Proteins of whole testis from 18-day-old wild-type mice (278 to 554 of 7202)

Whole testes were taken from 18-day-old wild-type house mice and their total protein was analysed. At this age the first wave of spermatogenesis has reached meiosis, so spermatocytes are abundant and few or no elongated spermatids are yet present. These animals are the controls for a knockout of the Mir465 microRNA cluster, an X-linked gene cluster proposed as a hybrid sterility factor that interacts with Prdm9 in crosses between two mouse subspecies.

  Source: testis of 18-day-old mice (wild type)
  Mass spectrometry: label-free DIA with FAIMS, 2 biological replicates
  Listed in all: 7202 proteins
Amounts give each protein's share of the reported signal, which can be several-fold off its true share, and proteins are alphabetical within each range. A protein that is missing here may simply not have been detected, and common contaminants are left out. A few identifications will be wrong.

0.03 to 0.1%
gene_name	protein_name
Abat	4-aminobutyrate aminotransferase, mitochondrial
Abcd3	ATP-binding cassette sub-family D member 3
Acaa1b	3-ketoacyl-CoA thiolase B, peroxisomal
Acadl	Long-chain specific acyl-CoA dehydrogenase, mitochondrial
Acadm	Medium-chain specific acyl-CoA dehydrogenase, mitochondrial
Acly	ATP-citrate synthase
Acss1	Acetyl-coenzyme A synthetase 2-like, mitochondrial
Actn1	Alpha-actinin-1
Actr3	Actin-related protein 3
Adh5	Alcohol dehydrogenase class-3
Adk	Adenosine kinase
Ahnak	AHNAK nucleoprotein (desmoyokin)
Aifm1	Apoptosis-inducing factor 1, mitochondrial
Akap12	A-kinase anchor protein 12
Akr1a1	Aldo-keto reductase family 1 member A1
Aldh1a2	Retinal dehydrogenase 2
Aldh9a1	4-trimethylaminobutyraldehyde dehydrogenase
Anp32a	Acidic leucine-rich nuclear phosphoprotein 32 family member A
Anxa6	Annexin A6
Ap2b1	AP-2 complex subunit beta
Apex1	DNA repair nuclease/redox regulator APEX1
Api5	Apoptosis inhibitor 5
Arl8a	ADP-ribosylation factor-like protein 8A
Atp1a1	Sodium/potassium-transporting ATPase subunit alpha-1
Atp2a2	Sarcoplasmic/endoplasmic reticulum calcium ATPase 2
Atp5f1c	ATP synthase F(1) complex subunit gamma, mitochondrial
Atp5pb	ATP synthase peripheral stalk subunit b, mitochondrial
Atxn10	Ataxin-10
Banf1	Barrier-to-autointegration factor
Cacybp	Calcyclin-binding protein
Cad	Multifunctional protein CAD
Calu	Calumenin
Cap1	Adenylyl cyclase-associated protein 1
Carhsp1	Calcium-regulated heat stable protein 1
Cdc42	Cell division control protein 42 homolog
Ces1c	Carboxylesterase 1C
Cgn	Cingulin
Cirbp	Cold-inducible RNA-binding protein
Cmpk1	UMP-CMP kinase
Cndp2	Cytosolic non-specific dipeptidase
Col18a1	Collagen alpha-1(XVIII) chain
Col6a1	Collagen alpha-1(VI) chain
Col6a2	Collagen alpha-2(VI) chain
Colgalt1	Procollagen galactosyltransferase 1
Copa	Coatomer subunit alpha
Copb1	Coatomer subunit beta
Copb2	Coatomer subunit beta'
Cox4i1	Cytochrome c oxidase subunit 4 isoform 1, mitochondrial
Cox6b1	Cytochrome c oxidase subunit 6B1
Crabp1	Cellular retinoic acid-binding protein 1
Cryz	Quinone oxidoreductase
Cs	Citrate synthase, mitochondrial
Cse1l	Exportin-2
Csl	Citrate synthase
Cyb5a	Cytochrome b5
Cyb5b	Cytochrome b5 type B
Cycs	Cytochrome c, somatic
Cyp11a1	Cholesterol side-chain cleavage enzyme, mitochondrial
Dars1	Aspartate--tRNA ligase, cytoplasmic
Dcps	m7GpppX diphosphatase
Ddah1	N(G),N(G)-dimethylarginine dimethylaminohydrolase 1
Ddb1	DNA damage-binding protein 1
Ddt	D-dopachrome decarboxylase
Ddx1	ATP-dependent RNA helicase DDX1
Ddx4	ATP-dependent RNA helicase DDX4
Ddx6	Probable ATP-dependent RNA helicase DDX6
Dhx9	ATP-dependent RNA helicase A
Dlst	Dihydrolipoyllysine-residue succinyltransferase component of 2-oxoglutarate dehydrogenase complex, mitochondrial
Dnm1l	Dynamin-1-like protein
Dnm2	Dynamin-2
Dync1h1	Cytoplasmic dynein 1 heavy chain 1
Echs1	Enoyl-CoA hydratase, mitochondrial
Eef1b	Elongation factor 1-beta
Eif2s1	Eukaryotic translation initiation factor 2 subunit 1
Eif3c	Eukaryotic translation initiation factor 3 subunit C
Eif5a	Eukaryotic translation initiation factor 5A-1
Eif6	Eukaryotic translation initiation factor 6
Elavl1	ELAV-like protein 1
Elob	Elongin-B
Epb41l2	Band 4.1-like protein 2
Erp44	Endoplasmic reticulum resident protein 44
Fabp3	Fatty acid-binding protein, heart
Fabp5	Fatty acid-binding protein 5
Fads2	Acyl-CoA 6-desaturase
Fdxr	NADPH:adrenodoxin oxidoreductase, mitochondrial
Fgg	Fibrinogen gamma chain
Fh	Fumarate hydratase, mitochondrial
Fkbp3	Peptidyl-prolyl cis-trans isomerase FKBP3
Fkbp4	Peptidyl-prolyl cis-trans isomerase FKBP4
Fubp1	Far upstream element-binding protein 1
Fxr2	RNA-binding protein FXR2
Ganab	Neutral alpha-glucosidase AB
Gart	Trifunctional purine biosynthetic protein adenosine-3
Gdi2	Rab GDP dissociation inhibitor beta
Glo1	Lactoylglutathione lyase
Glul	Glutamine synthetase
Gmps	GMP synthase [glutamine-hydrolyzing]
Gna13	Guanine nucleotide-binding protein subunit alpha-13
Gnb1	Guanine nucleotide-binding protein G(I)/G(S)/G(T) subunit beta-1
Gnpda1	Glucosamine-6-phosphate deaminase 1
Got1	Aspartate aminotransferase, cytoplasmic
Gpi	Glucose-6-phosphate isomerase
Grhpr	Glyoxylate reductase/hydroxypyruvate reductase
Gstm7	Glutathione S-transferase Mu 7
Gstp1	Glutathione S-transferase P 1
H2bc26/H2bu2	Histone H2B type 3-B
H3-5/H3-3a	Histone H3.3C
Hars1	Histidine--tRNA ligase, cytoplasmic
Hdac1	Histone deacetylase 1
Hmgb2	High mobility group protein B2
Hmgb3	High mobility group protein B3
Hnrnpa0	Heterogeneous nuclear ribonucleoprotein A0
Hnrnpab	Heterogeneous nuclear ribonucleoprotein A/B
Hnrnpd	Heterogeneous nuclear ribonucleoprotein D0
Hnrnpl	Heterogeneous nuclear ribonucleoprotein L
Hnrnpm	Heterogeneous nuclear ribonucleoprotein M
Hp1bp3	Heterochromatin protein 1-binding protein 3
Hpx	Hemopexin
Hsd3b1	3 beta-hydroxysteroid dehydrogenase/Delta 5-->4-isomerase type 1
Hspa4l	Heat shock 70 kDa protein 4L
Hspb1	Heat shock protein beta-1
Idh2	Isocitrate dehydrogenase [NADP], mitochondrial
Idh3a	Isocitrate dehydrogenase [NAD] subunit alpha, mitochondrial
Ilf2	Interleukin enhancer-binding factor 2
Impdh2	Inosine-5'-monophosphate dehydrogenase 2
Ipo4	Importin-4
Ipo5	Importin-5
Itpa	Inosine triphosphate pyrophosphatase
Khsrp	Far upstream element-binding protein 2
Kpna3	Importin subunit alpha-4
Kpnb1	Importin subunit beta-1
Lama1	Laminin subunit alpha-1
Ldha	L-lactate dehydrogenase A chain
Lmna	Prelamin-A/C
Lmnb1	Lamin-B1
Lonp1	Lon protease homolog, mitochondrial
Lrpap1	Alpha-2-macroglobulin receptor-associated protein
Lrpprc	Leucine-rich PPR motif-containing protein, mitochondrial
Lrrc59	Leucine-rich repeat-containing protein 59
Lsm3	U6 snRNA-associated Sm-like protein LSm3
Magea13	MAGE family member A13
Magoh	Protein mago nashi homolog
Map4	Microtubule-associated protein 4
Mapk1	Mitogen-activated protein kinase 1
Mapre1	Microtubule-associated protein RP/EB family member 1
Mat2a	S-adenosylmethionine synthase isoform type-2
Mcm5	DNA replication licensing factor MCM5
Msh2	DNA mismatch repair protein Msh2
Mtco2	Cytochrome c oxidase subunit 2
Mybbp1a	Myb-binding protein 1A
Myh11	Myosin-11
Myh9	Myosin-9
Myl12b	Myosin regulatory light chain 12B
Nampt	Nicotinamide phosphoribosyltransferase
Ndufa13	NADH dehydrogenase [ubiquinone] 1 alpha subcomplex subunit 13
Ndufs1	NADH-ubiquinone oxidoreductase 75 kDa subunit, mitochondrial
Nedd8	Ubiquitin-like protein NEDD8
Nenf	Neudesin
Nme1	Nucleoside diphosphate kinase A
Npl	N-acetylneuraminate lyase
Npm1	Nucleophosmin
Nudc	Nuclear migration protein nudC
Ogdh	2-oxoglutarate dehydrogenase complex component E1
Pa2g4	Proliferation-associated protein 2G4
Pabpn1	Polyadenylate-binding protein 2
Pafah1b3	Platelet-activating factor acetylhydrolase IB subunit alpha1
Park7	Parkinson disease protein 7 homolog
Pc	Pyruvate carboxylase, mitochondrial
Pcbp1	Poly(rC)-binding protein 1
Pdia5	Protein disulfide-isomerase A5
Pea15	Astrocytic phosphoprotein PEA-15
Pgls	6-phosphogluconolactonase
Pgp	Glycerol-3-phosphate phosphatase
Pgrmc1	Membrane-associated progesterone receptor component 1
Ppp1cc	Serine/threonine-protein phosphatase PP1-gamma catalytic subunit
Ppp2ca	Serine/threonine-protein phosphatase 2A catalytic subunit alpha isoform
Prdx4	Peroxiredoxin-4
Prep	Prolyl endopeptidase
Prkaca	cAMP-dependent protein kinase catalytic subunit alpha
Prkra	Interferon-inducible double-stranded RNA-dependent protein kinase activator A
Prpf19	Pre-mRNA-processing factor 19
Psma1	Proteasome subunit alpha type-1
Psma4	Proteasome subunit alpha type-4
Psma5	Proteasome subunit alpha type-5
Psma6	Proteasome subunit alpha type-6
Psmb4	Proteasome subunit beta type-4
Psmb6	Proteasome subunit beta type-6
Psmd11	26S proteasome non-ATPase regulatory subunit 11
Psmd2	26S proteasome non-ATPase regulatory subunit 2
Psmd5	26S proteasome non-ATPase regulatory subunit 5
Psme1	Proteasome activator complex subunit 1
Pspc1	Paraspeckle component 1
Ptpa	Serine/threonine-protein phosphatase 2A activator
Pygb	Glycogen phosphorylase, brain form
Qdpr	Dihydropteridine reductase
Rab18	Ras-related protein Rab-18
Rab6b	Ras-related protein Rab-6B
Rab7a	Ras-related protein Rab-7a
Rac2	Ras-related C3 botulinum toxin substrate 2
Raly	RNA-binding protein Raly
Ranbp1	Ran-specific GTPase-activating protein
Rangap1	Ran GTPase-activating protein 1
Rbm8a	RNA-binding protein 8A
Rbmy/Rbmyf9	RNA-binding motif protein, Y chromosome
Rbp1	Retinol-binding protein 1
Rcc2	Protein RCC2
Rdx	Radixin
Rnh1	Ribonuclease inhibitor
Rpl14	Large ribosomal subunit protein eL14
Rpl15	Large ribosomal subunit protein eL15
Rpl17	Large ribosomal subunit protein uL22
Rpl18a	Large ribosomal subunit protein eL20
Rpl23	Large ribosomal subunit protein uL14
Rpl23a	Large ribosomal subunit protein uL23
Rpl26	Large ribosomal subunit protein uL24
Rpl3	Large ribosomal subunit protein uL3
Rpl30	Large ribosomal subunit protein eL30
Rpl32	Large ribosomal subunit protein eL32
Rpl35	Large ribosomal subunit protein uL29
Rpl35a	Large ribosomal subunit protein eL33
Rpl5	Large ribosomal subunit protein uL18
Rpl9	Large ribosomal subunit protein uL6
Rpn2	Dolichyl-diphosphooligosaccharide--protein glycosyltransferase subunit 2
Rps11	Small ribosomal subunit protein uS17
Rps17	Small ribosomal subunit protein eS17
Rps6	Small ribosomal subunit protein eS6
Rps7	Small ribosomal subunit protein eS7
Sar1b	Small COPII coat GTPase SAR1B
Sarnp	SAP domain-containing ribonucleoprotein
Sars1	Serine--tRNA ligase, cytoplasmic
Scrn2	Secernin-2
Sdha	Succinate dehydrogenase [ubiquinone] flavoprotein subunit, mitochondrial
Sdhb	Succinate dehydrogenase [ubiquinone] iron-sulfur subunit, mitochondrial
Serpina1b	Alpha-1-antitrypsin 1-2
Serpina1d	Alpha-1-antitrypsin 1-4
Serpina3k	Serine protease inhibitor A3K
Serpinb6	Serpin B6
Slmap	Sarcolemmal membrane-associated protein
Snrpd1	Small nuclear ribonucleoprotein Sm D1
Snrpe	Small nuclear ribonucleoprotein E
Sptan1	Spectrin alpha chain, non-erythrocytic 1
Sptbn1	Spectrin beta chain, non-erythrocytic 1
Ssb	Lupus La protein homolog
Ssr1	Translocon-associated protein subunit alpha
St13	Hsc70-interacting protein
Stim1	Stromal interaction molecule 1
Suclg2	Succinate--CoA ligase [GDP-forming] subunit beta, mitochondrial
Syncrip	Heterogeneous nuclear ribonucleoprotein Q
Taldo1	Transaldolase
Tecr	Very-long-chain enoyl-CoA reductase
Thop1	Thimet oligopeptidase
Tln1	Talin-1
Tmed10	Transmembrane emp24 domain-containing protein 10
Tmpo	Lamina-associated polypeptide 2, isoforms alpha/zeta
Tomm34	Mitochondrial import receptor subunit TOM34
Top2a	DNA topoisomerase 2-alpha
Tpi1	Triosephosphate isomerase
Tpmt	Thiopurine S-methyltransferase
Tpp2	Tripeptidyl-peptidase 2
Tsn	Translin
Ttll12	Tubulin--tyrosine ligase-like protein 12
Ttr	Transthyretin
Txnl1	Thioredoxin-like protein 1
U2af2	Splicing factor U2AF 65 kDa subunit
Uba1	Ubiquitin-like modifier-activating enzyme 1
Ube2k	Ubiquitin-conjugating enzyme E2 K
Ube2l3	Ubiquitin-conjugating enzyme E2 L3
Uggt1	UDP-glucose:glycoprotein glucosyltransferase 1
Uqcrfs1	Cytochrome b-c1 complex subunit Rieske, mitochondrial
Usp5	Ubiquitin carboxyl-terminal hydrolase 5
Vapa	Vesicle-associated membrane protein-associated protein A
Vars1	Valine--tRNA ligase
Vat1	Synaptic vesicle membrane protein VAT-1 homolog
Vps35	Vacuolar protein sorting-associated protein 35
Xpnpep1	Xaa-Pro aminopeptidase 1
Xpo1	Exportin-1
Ywhah	14-3-3 protein eta